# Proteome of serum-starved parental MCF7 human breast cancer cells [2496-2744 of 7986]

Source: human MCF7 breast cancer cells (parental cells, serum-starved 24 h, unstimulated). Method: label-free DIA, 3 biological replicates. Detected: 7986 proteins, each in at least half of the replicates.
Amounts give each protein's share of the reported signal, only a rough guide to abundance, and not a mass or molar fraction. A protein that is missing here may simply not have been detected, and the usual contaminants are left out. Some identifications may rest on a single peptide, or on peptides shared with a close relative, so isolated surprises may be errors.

  SNX4, Sorting nexin-4 [O95219]  40 ppm
  NCBP2, Nuclear cap-binding protein subunit 2 [P52298]  40 ppm
  NCBP3, Nuclear cap-binding protein subunit 3 [Q53F19]  40 ppm
  DBN1, Drebrin [Q16643]  40 ppm
  UTP18, U3 small nucleolar RNA-associated protein 18 homolog [Q9Y5J1]  40 ppm
  HMGN2, Non-histone chromosomal protein HMG-17 [P05204]  40 ppm
  SPOUT1, 28S rRNA (uridine-N(3))-methyltransferase [Q5T280]  40 ppm
  THYN1, Thymocyte nuclear protein 1 [Q9P016]  40 ppm
  UBXN7, UBX domain-containing protein 7 [O94888]  40 ppm
  ZC3HAV1, Zinc finger CCCH-type antiviral protein 1 [Q7Z2W4]  40 ppm
  REEP6, Receptor expression-enhancing protein 6 [Q96HR9]  40 ppm
  TXNDC9, Thioredoxin domain-containing protein 9 [O14530]  40 ppm
  SCAF4, SR-related and CTD-associated factor 4 [O95104]  40 ppm
  RPRD1A, Regulation of nuclear pre-mRNA domain-containing protein 1A [Q96P16]  40 ppm
  SEH1L, Nucleoporin SEH1 [Q96EE3]  40 ppm
  CCM2, Cerebral cavernous malformations 2 protein [Q9BSQ5]  40 ppm
  RRS1, Ribosome biogenesis regulatory protein homolog [Q15050]  40 ppm
  UAP1L1, UDP-N-acetylhexosamine pyrophosphorylase-like protein 1 [Q3KQV9]  40 ppm
  SCYL2, SCY1-like protein 2 [Q6P3W7]  40 ppm
  AP3S1, AP-3 complex subunit sigma-1 [Q92572]  40 ppm
  PAM16, Mitochondrial import inner membrane translocase subunit TIM16 [Q9Y3D7]  40 ppm
  EXOC2, Exocyst complex component 2 [Q96KP1]  40 ppm
  MSRB2, Methionine-R-sulfoxide reductase B2, mitochondrial [Q9Y3D2]  40 ppm
  CCZ1B/CCZ1, Vacuolar fusion protein CCZ1 homolog B [P86790]  40 ppm
  MAP7, Ensconsin [Q14244]  40 ppm
  BNIP1, Vesicle transport protein SEC20 [Q12981]  40 ppm
  HDHD2, Haloacid dehalogenase-like hydrolase domain-containing protein 2 [Q9H0R4]  40 ppm
  AHCTF1, Protein ELYS [Q8WYP5]  40 ppm
  MON2, Protein MON2 homolog [Q7Z3U7]  40 ppm
  POLD2, DNA polymerase delta subunit 2 [P49005]  40 ppm
  SEL1L, Protein sel-1 homolog 1 [Q9UBV2]  40 ppm
  MRGBP, MRG/MORF4L-binding protein [Q9NV56]  40 ppm
  NF1, Neurofibromin [P21359]  40 ppm
  CMAS, N-acylneuraminate cytidylyltransferase [Q8NFW8]  40 ppm
  PYCR2, Pyrroline-5-carboxylate reductase 2 [Q96C36]  40 ppm
  CTR9, RNA polymerase-associated protein CTR9 homolog [Q6PD62]  40 ppm
  TSTD1, Thiosulfate:glutathione sulfurtransferase [Q8NFU3]  40 ppm
  MRRF, Ribosome-recycling factor, mitochondrial [Q96E11]  40 ppm
  SETD3, Actin-histidine N-methyltransferase [Q86TU7]  40 ppm
  PBXIP1, Pre-B-cell leukemia transcription factor-interacting protein 1 [Q96AQ6]  40 ppm
  KPNA1, Importin subunit alpha-5 [P52294]  40 ppm
  CUL4A, Cullin-4A [Q13619]  39 ppm
  NHERF2, Na(+)/H(+) exchange regulatory cofactor NHE-RF2 [Q15599]  39 ppm
  NUDT1, Oxidized purine nucleoside triphosphate hydrolase [P36639]  39 ppm
  COX19, Cytochrome c oxidase assembly protein COX19 [Q49B96]  39 ppm
  GET4, Golgi to ER traffic protein 4 homolog [Q7L5D6]  39 ppm
  UBAP2, Ubiquitin-associated protein 2 [Q5T6F2]  39 ppm
  LRWD1, Leucine-rich repeat and WD repeat-containing protein 1 [Q9UFC0]  39 ppm
  QPRT, Nicotinate-nucleotide pyrophosphorylase [carboxylating] [Q15274]  39 ppm
  PPP1R13L, RelA-associated inhibitor [Q8WUF5]  39 ppm
  NDEL1, Nuclear distribution protein nudE-like 1 [Q9GZM8]  39 ppm, found in 2 of 3
  ZNF622, Cytoplasmic 60S subunit biogenesis factor ZNF622 [Q969S3]  39 ppm
  MTHFR, Methylenetetrahydrofolate reductase (NADPH) [P42898]  39 ppm
  SMARCD2, SWI/SNF-related matrix-associated actin-dependent regulator of chromatin subfamily D member 2 [Q92925]  39 ppm
  ASMTL, Probable bifunctional dTTP/UTP pyrophosphatase/methyltransferase protein [O95671]  39 ppm
  WASHC4, WASH complex subunit 4 [Q2M389]  39 ppm
  DNAJC13, DnaJ homolog subfamily C member 13 [O75165]  39 ppm
  LSM1, U6 snRNA-associated Sm-like protein LSm1 [O15116]  39 ppm
  SRC, Proto-oncogene tyrosine-protein kinase Src [P12931]  39 ppm
  OSTC, Oligosaccharyltransferase complex subunit OSTC [Q9NRP0]  39 ppm
  PMS2, Mismatch repair endonuclease PMS2 [P54278]  39 ppm
  SPTLC1, Serine palmitoyltransferase 1 [O15269]  39 ppm
  ATP5F1E/ATP5F1EP2, ATP synthase F(1) complex subunit epsilon, mitochondrial [P56381]  39 ppm
  TMX2, Thioredoxin-related transmembrane protein 2 [Q9Y320]  39 ppm
  BAZ1A, Bromodomain adjacent to zinc finger domain protein 1A [Q9NRL2]  39 ppm
  LYPLAL1, Lysophospholipase-like protein 1 [Q5VWZ2]  39 ppm
  PRKACA, cAMP-dependent protein kinase catalytic subunit alpha [P17612]  39 ppm
  EMC8, ER membrane protein complex subunit 8 [O43402]  39 ppm
  SURF1, Surfeit locus protein 1 [Q15526]  39 ppm
  CAB39, Calcium-binding protein 39 [Q9Y376]  39 ppm
  UBE4A, Ubiquitin conjugation factor E4 A [Q14139]  39 ppm
  THOC1, THO complex subunit 1 [Q96FV9]  39 ppm
  MRPL2, Large ribosomal subunit protein uL2m [Q5T653]  39 ppm
  PACSIN3, Protein kinase C and casein kinase substrate in neurons protein 3 [Q9UKS6]  39 ppm
  CMSS1, Protein CMSS1 [Q9BQ75]  39 ppm
  RDH13, Retinol dehydrogenase 13 [Q8NBN7]  39 ppm
  CYB5A, Cytochrome b5 [P00167]  39 ppm
  PLD3, 5'-3' exonuclease PLD3 [Q8IV08]  39 ppm
  KGD4, Alpha-ketoglutarate dehydrogenase component 4 [P82909]  39 ppm
  VIPAS39, Spermatogenesis-defective protein 39 homolog [Q9H9C1]  39 ppm
  SRGAP2, SLIT-ROBO Rho GTPase-activating protein 2 [O75044]  39 ppm
  SERPINB1, Leukocyte elastase inhibitor [P30740]  39 ppm
  FMC1, Protein FMC1 homolog [Q96HJ9]  39 ppm
  TOR1AIP2, Torsin-1A-interacting protein 2 [Q8NFQ8]  39 ppm
  TMED3, Transmembrane emp24 domain-containing protein 3 [Q9Y3Q3]  39 ppm
  ELOVL5, Very long chain fatty acid elongase 5 [Q9NYP7]  39 ppm
  INIP, SOSS complex subunit C [Q9NRY2]  39 ppm
  PACS1, Phosphofurin acidic cluster sorting protein 1 [Q6VY07]  39 ppm
  FXN, Frataxin, mitochondrial [Q16595]  39 ppm
  TMBIM6, Bax inhibitor 1 [P55061]  38 ppm
  DDX24, ATP-dependent RNA helicase DDX24 [Q9GZR7]  38 ppm
  AKT1S1, Proline-rich AKT1 substrate 1 [Q96B36]  38 ppm
  RHOD, Rho-related GTP-binding protein RhoD [O00212]  38 ppm
  HSD17B8, (3R)-3-hydroxyacyl-CoA dehydrogenase [Q92506]  38 ppm
  NCLN, BOS complex subunit NCLN [Q969V3]  38 ppm
  NME3, Nucleoside diphosphate kinase 3 [Q13232]  38 ppm
  FANCI, Fanconi anemia group I protein [Q9NVI1]  38 ppm
  MRPL27, Large ribosomal subunit protein bL27m [Q9P0M9]  38 ppm
  POLR2G, DNA-directed RNA polymerase II subunit RPB7 [P62487]  38 ppm
  GBF1, Golgi-specific brefeldin A-resistance guanine nucleotide exchange factor 1 [Q92538]  38 ppm
  TMEM167A, Protein kish-A [Q8TBQ9]  38 ppm
  GRN, Progranulin [P28799]  38 ppm
  RAP2B, Ras-related protein Rap-2b [P61225]  38 ppm
  YLPM1, YLP motif-containing protein 1 [P49750]  38 ppm
  DECR2, Peroxisomal 2,4-dienoyl-CoA reductase [(3E)-enoyl-CoA-producing] [Q9NUI1]  38 ppm
  ZW10, Centromere/kinetochore protein zw10 homolog [O43264]  38 ppm
  PIGT, GPI-anchor transamidase component PIGT [Q969N2]  38 ppm
  PIH1D1, PIH1 domain-containing protein 1 [Q9NWS0]  38 ppm
  CRNKL1, Crooked neck-like protein 1 [Q9BZJ0]  38 ppm
  CASK, Peripheral plasma membrane protein CASK [O14936]  38 ppm
  MAL2, Protein MAL2 [Q969L2]  38 ppm
  MKKS, Alternative protein MKKS [Q9HB66]  38 ppm
  MBD3, Methyl-CpG-binding domain protein 3 [O95983]  38 ppm
  CBR3, Carbonyl reductase [NADPH] 3 [O75828]  38 ppm
  PHF14, PHD finger protein 14 [O94880]  38 ppm
  NOP53, Ribosome biogenesis protein NOP53 [Q9NZM5]  38 ppm
  MYO6, Unconventional myosin-VI [Q9UM54]  38 ppm
  CBR4, 3-oxoacyl-[acyl-carrier-protein] reductase [Q8N4T8]  38 ppm
  ASPSCR1, Tether containing UBX domain for GLUT4 [Q9BZE9]  38 ppm
  TPRKB, EKC/KEOPS complex subunit TPRKB [Q9Y3C4]  38 ppm
  POLR2C, DNA-directed RNA polymerase II subunit RPB3 [P19387]  38 ppm
  PIR, Pirin [O00625]  38 ppm
  JMJD6, Bifunctional arginine demethylase and lysyl-hydroxylase JMJD6 [Q6NYC1]  38 ppm
  DDX56, Probable ATP-dependent RNA helicase DDX56 [Q9NY93]  38 ppm
  DGAT1, Diacylglycerol O-acyltransferase 1 [O75907]  38 ppm, found in 2 of 3
  PDXP, Chronophin [Q96GD0]  38 ppm
  ZNF687, Zinc finger protein 687 [Q8N1G0]  38 ppm
  OCLN, Occludin [Q16625]  38 ppm
  GTF3C5, General transcription factor 3C polypeptide 5 [Q9Y5Q8]  38 ppm
  GNAQ, Guanine nucleotide-binding protein G(q) subunit alpha [P50148]  38 ppm
  SPDEF, SAM pointed domain-containing Ets transcription factor [O95238]  38 ppm
  TXNL4A, Thioredoxin-like protein 4A [P83876]  38 ppm
  ARHGEF1, Rho guanine nucleotide exchange factor 1 [Q92888]  38 ppm
  RBM27, RNA-binding protein 27 [Q9P2N5]  38 ppm
  RAB5B, Ras-related protein Rab-5B [P61020]  38 ppm
  DNAJC17, DnaJ homolog subfamily C member 17 [Q9NVM6]  38 ppm
  PTPN23, Tyrosine-protein phosphatase non-receptor type 23 [Q9H3S7]  38 ppm
  STRBP, Spermatid perinuclear RNA-binding protein [Q96SI9]  38 ppm
  PPM1B, Protein phosphatase 1B [O75688]  38 ppm
  SRP19, Signal recognition particle 19 kDa protein [P09132]  37 ppm
  ECHDC1, Ethylmalonyl-CoA decarboxylase [Q9NTX5]  37 ppm
  COX11, Cytochrome c oxidase assembly protein COX11, mitochondrial [Q9Y6N1]  37 ppm
  YIPF3, Protein YIPF3 [Q9GZM5]  37 ppm
  GALK2, N-acetylgalactosamine kinase [Q01415]  37 ppm
  DNAJC3, DnaJ homolog subfamily C member 3 [Q13217]  37 ppm
  CDC42EP4, Cdc42 effector protein 4 [Q9H3Q1]  37 ppm
  RNASET2, Ribonuclease T2 [O00584]  37 ppm
  TBC1D5, TBC1 domain family member 5 [Q92609]  37 ppm
  VMP1, Vacuole membrane protein 1 [Q96GC9]  37 ppm
  ORC2, Origin recognition complex subunit 2 [Q13416]  37 ppm
  CAMK2G, Calcium/calmodulin-dependent protein kinase type II subunit gamma [Q13555]  37 ppm
  LARP7, La-related protein 7 [Q4G0J3]  37 ppm
  VPS16, Vacuolar protein sorting-associated protein 16 homolog [Q9H269]  37 ppm
  EIF4EBP1, Eukaryotic translation initiation factor 4E-binding protein 1 [Q13541]  37 ppm
  RAP1GDS1, Rap1 GTPase-GDP dissociation stimulator 1 [P52306]  37 ppm
  PADI2, Protein-arginine deiminase type-2 [Q9Y2J8]  37 ppm
  TJP3, Tight junction protein ZO-3 [O95049]  37 ppm
  MRPS10, Small ribosomal subunit protein uS10m [P82664]  37 ppm
  PITPNB, Phosphatidylinositol transfer protein beta isoform [P48739]  37 ppm
  DDX49, Probable ATP-dependent RNA helicase DDX49 [Q9Y6V7]  37 ppm
  ISCA2, Iron-sulfur cluster assembly 2 homolog, mitochondrial [Q86U28]  37 ppm
  DAP, Death-associated protein 1 [P51397]  37 ppm
  SPRYD7, SPRY domain-containing protein 7 [Q5W111]  37 ppm
  COMMD8, COMM domain-containing protein 8 [Q9NX08]  37 ppm
  TMX4, Thioredoxin-related transmembrane protein 4 [Q9H1E5]  37 ppm
  PLCB3, 1-phosphatidylinositol 4,5-bisphosphate phosphodiesterase beta-3 [Q01970]  37 ppm
  FTO, Alpha-ketoglutarate-dependent dioxygenase FTO [Q9C0B1]  37 ppm
  MGST3, Glutathione S-transferase 3, mitochondrial [O14880]  37 ppm
  TXN2, Thioredoxin, mitochondrial [Q99757]  37 ppm
  LARS2, Leucine--tRNA ligase, mitochondrial [Q15031]  37 ppm
  DNAJC11, DnaJ homolog subfamily C member 11 [Q9NVH1]  37 ppm
  RBM22, Pre-mRNA-splicing factor RBM22 [Q9NW64]  36 ppm
  COG7, Conserved oligomeric Golgi complex subunit 7 [P83436]  36 ppm
  CTU2, Cytoplasmic tRNA 2-thiolation protein 2 [Q2VPK5]  36 ppm
  STAM, Signal transducing adapter molecule 1 [Q92783]  36 ppm
  EIF2B2, Translation initiation factor eIF2B subunit beta [P49770]  36 ppm
  ATG4B, Cysteine protease ATG4B [Q9Y4P1]  36 ppm
  POTEI, POTE ankyrin domain family member I [P0CG38]  36 ppm
  NUMBL, Numb-like protein [Q9Y6R0]  36 ppm
  KLC2, Kinesin light chain 2 [Q9H0B6]  36 ppm
  HIBCH, 3-hydroxyisobutyryl-CoA hydrolase, mitochondrial [Q6NVY1]  36 ppm
  POLA1, DNA polymerase alpha catalytic subunit [P09884]  36 ppm
  SMARCC1, SWI/SNF complex subunit SMARCC1 [Q92922]  36 ppm
  CASP2, Caspase-2 [P42575]  36 ppm
  PLAA, Phospholipase A-2-activating protein [Q9Y263]  36 ppm
  STK24, Serine/threonine-protein kinase 24 [Q9Y6E0]  36 ppm
  RPP38, Ribonuclease P protein subunit p38 [P78345]  36 ppm
  KIF11, Kinesin-like protein KIF11 [P52732]  36 ppm
  XAB2, Pre-mRNA-splicing factor SYF1 [Q9HCS7]  36 ppm
  SRPK1, SRSF protein kinase 1 [Q96SB4]  36 ppm
  TGOLN2, Trans-Golgi network integral membrane protein 2 [O43493]  36 ppm
  FADD, FAS-associated death domain protein [Q13158]  36 ppm
  TM9SF2, Transmembrane 9 superfamily member 2 [Q99805]  36 ppm
  POLR1E, DNA-directed RNA polymerase I subunit RPA49 [Q9GZS1]  36 ppm
  GCLM, Glutamate--cysteine ligase regulatory subunit [P48507]  36 ppm
  PBRM1, Protein polybromo-1 [Q86U86]  36 ppm
  DHODH, Dihydroorotate dehydrogenase (quinone), mitochondrial [Q02127]  36 ppm
  BRCC3, Lys-63-specific deubiquitinase BRCC36 [P46736]  36 ppm
  COMMD4, COMM domain-containing protein 4 [Q9H0A8]  36 ppm
  CTNNA2, Catenin alpha-2 [P26232]  36 ppm
  HDGFL2, Hepatoma-derived growth factor-related protein 2 [Q7Z4V5]  36 ppm
  TUBGCP2, Gamma-tubulin complex component 2 [Q9BSJ2]  36 ppm
  ISY1, Pre-mRNA-splicing factor ISY1 homolog [Q9ULR0]  36 ppm
  NOP9, Nucleolar protein 9 [Q86U38]  36 ppm
  ABCB6, ATP-binding cassette sub-family B member 6 [Q9NP58]  36 ppm
  CDK9, Cyclin-dependent kinase 9 [P50750]  36 ppm
  CAMSAP3, Calmodulin-regulated spectrin-associated protein 3 [Q9P1Y5]  36 ppm
  MTMR2, Phosphatidylinositol-3,5-bisphosphate 3-phosphatase MTMR2 [Q13614]  36 ppm
  CHMP1B, Charged multivesicular body protein 1b [Q7LBR1]  36 ppm
  SDSL, Serine dehydratase-like [Q96GA7]  36 ppm
  C15orf40, UPF0235 protein C15orf40 [Q8WUR7]  36 ppm
  ELMO3, Engulfment and cell motility protein 3 [Q96BJ8]  36 ppm
  ZCCHC8, Zinc finger CCHC domain-containing protein 8 [Q6NZY4]  36 ppm
  DCK, Deoxycytidine kinase [P27707]  35 ppm
  BCAM, Basal cell adhesion molecule [P50895]  35 ppm
  EEFSEC, Selenocysteine-specific elongation factor [P57772]  35 ppm
  PPIL3, Peptidyl-prolyl cis-trans isomerase-like 3 [Q9H2H8]  35 ppm
  MMGT1, ER membrane protein complex subunit 5 [Q8N4V1]  35 ppm
  LAMTOR2, Ragulator complex protein LAMTOR2 [Q9Y2Q5]  35 ppm
  SMG6, Telomerase-binding protein EST1A [Q86US8]  35 ppm
  PHF6, PHD finger protein 6 [Q8IWS0]  35 ppm
  ANKHD1, Ankyrin repeat and KH domain-containing protein 1 [Q8IWZ3]  35 ppm
  SMCHD1, Structural maintenance of chromosomes flexible hinge domain-containing protein 1 [A6NHR9]  35 ppm
  RRP7A, Ribosomal RNA-processing protein 7 homolog A [Q9Y3A4]  35 ppm
  MRPL57, Large ribosomal subunit protein mL63 [Q9BQC6]  35 ppm
  ARV1, Protein ARV1 [Q9H2C2]  35 ppm
  ARAP1, Arf-GAP with Rho-GAP domain, ANK repeat and PH domain-containing protein 1 [Q96P48]  35 ppm
  NUFIP2, FMR1-interacting protein NUFIP2 [Q7Z417]  35 ppm
  CHDH, Choline dehydrogenase, mitochondrial [Q8NE62]  35 ppm
  EXOC3, Exocyst complex component 3 [O60645]  35 ppm
  PPAN, Suppressor of SWI4 1 homolog [Q9NQ55]  35 ppm
  SRPRA, Signal recognition particle receptor subunit alpha [P08240]  35 ppm
  AAMDC, Mth938 domain-containing protein [Q9H7C9]  35 ppm
  REXO2, Oligoribonuclease, mitochondrial [Q9Y3B8]  35 ppm
  SHOC2, Leucine-rich repeat protein SHOC-2 [Q9UQ13]  35 ppm
  ZMYND8, MYND-type zinc finger-containing chromatin reader ZMYND8 [Q9ULU4]  35 ppm
  NUP50, Nuclear pore complex protein Nup50 [Q9UKX7]  35 ppm
  CDC42BPB, Serine/threonine-protein kinase MRCK beta [Q9Y5S2]  35 ppm
  PRUNE1, Exopolyphosphatase PRUNE1 [Q86TP1]  35 ppm
  MRM3, rRNA methyltransferase 3, mitochondrial [Q9HC36]  35 ppm
  ERCC2, General transcription and DNA repair factor IIH helicase subunit XPD [P18074]  35 ppm
  MT-ATP8, ATP synthase F(0) complex subunit 8 [P03928]  35 ppm
  PFKM, ATP-dependent 6-phosphofructokinase, muscle type [P08237]  35 ppm
  QDPR, Dihydropteridine reductase [P09417]  35 ppm
  UBLCP1, Ubiquitin-like domain-containing CTD phosphatase 1 [Q8WVY7]  35 ppm
  GAK, Cyclin-G-associated kinase [O14976]  35 ppm
  ARL6IP1, ADP-ribosylation factor-like protein 6-interacting protein 1 [Q15041]  35 ppm
  PTK2, Focal adhesion kinase 1 [Q05397]  35 ppm
  NOC4L, Nucleolar complex protein 4 homolog [Q9BVI4]  35 ppm